Title: HSDL1 (Hydroxysteroid dehydrogenase like 1), Sus scrofa [A0A286ZT08]

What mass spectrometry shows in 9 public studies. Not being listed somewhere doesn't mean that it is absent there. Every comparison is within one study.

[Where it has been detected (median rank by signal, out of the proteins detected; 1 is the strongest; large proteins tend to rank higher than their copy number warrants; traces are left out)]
- jejunum: no. 380 of 3500 (1 study)
- stomach pylorus: no. 620 of 3000 (1 study)
- lung: no. 890 of 4600 (1 study)
- granulosa cells: no. 830 of 3100 (1 study)
- pituitary gland: no. 1500 of 6400 (1 study)
- cecum: no. 1100 of 3500 (1 study)
- caudate nucleus: no. 1600 of 5100 (1 study)
- proximal colon: no. 1400 of 3500 (1 study)
- anterior pituitary cells: no. 2200 of 6400 (1 study)
- distal colon: no. 2100 of 3200 (1 study)
- lung: no. 3300 of 6100 (1 study)
- pancreatic ductal organoids: no. 4100 of 8300 (1 study)
- cerebral cortex: no. 3200 of 4600 (1 study)
- endometrium: no. 3500 of 5100 (1 study)